# Streptomyces coelicolor hrdD, RNA polymerase principal sigma factor HrdD

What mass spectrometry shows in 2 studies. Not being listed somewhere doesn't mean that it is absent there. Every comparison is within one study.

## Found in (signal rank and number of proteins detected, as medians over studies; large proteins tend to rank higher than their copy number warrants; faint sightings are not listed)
  cultured cells | no. 1100 of 1700 (1 study)

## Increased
  strain 2H1I vs wild type [Streptomyces coelicolor colonies grown on SFM agar]: 2.7-fold (n=3)
  strain 9H1A vs wild type [Streptomyces coelicolor colonies grown on SFM agar]: 3-fold (n=3)